## mrps-34, Mitochondrial Ribosomal Protein, Small, Caenorhabditis elegans [Q21601]

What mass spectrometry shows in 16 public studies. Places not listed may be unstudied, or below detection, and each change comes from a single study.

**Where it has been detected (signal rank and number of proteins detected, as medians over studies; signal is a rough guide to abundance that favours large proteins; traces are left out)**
  young adult  rank 1300 of 5200 (2 studies, 1000 to 1500)
  gonad  rank 1100 of 2500 (1 study)
  whole animal  rank 1900 of 5000 (3 studies, 1600 to 2300)
  larva  rank 1600 of 3300 (1 study)
  whole organism  rank 1900 of 4500 (3 studies, 1700 to 2100)
  whole body  rank 2300 of 5100 (4 studies, 1500 to 2900)
  dauer larva  rank 1900 of 3100 (1 study)

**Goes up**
  added Sip1 vs no added chaperone — insoluble fraction of lysate from non-synchronized hsp-17 deletion Caenorhabditis elegans heated at 37 °C — 1.9-fold (n=4)
  ncl-1 RNAi vs control RNAi at adult day 2 — whole adult Caenorhabditis elegans worms fed E. coli HT115 — 1.5-fold (n=5)

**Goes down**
  day 6 vs day 0, wild type — insoluble protein aggregates from Caenorhabditis elegans — 1.6-fold (n=3)
  added Sip1 vs no added chaperone — soluble fraction of lysate from non-synchronized hsp-17 deletion Caenorhabditis elegans heated at 37 °C — 2-fold (n=4)
  day 5 vs day 1 of adulthood, wild type — whole adult C. elegans worms — 2.6-fold (n=4)

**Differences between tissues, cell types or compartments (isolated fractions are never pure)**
  gonad vs intestine, single-worm tissue — Caenorhabditis elegans — 6.7-fold higher (n=6)
  gonad vs intestine, tissue pooled from five worms — Caenorhabditis elegans — 1.7-fold higher (n=4)
  gonad vs intestine — Caenorhabditis elegans — 3-fold higher (n=3)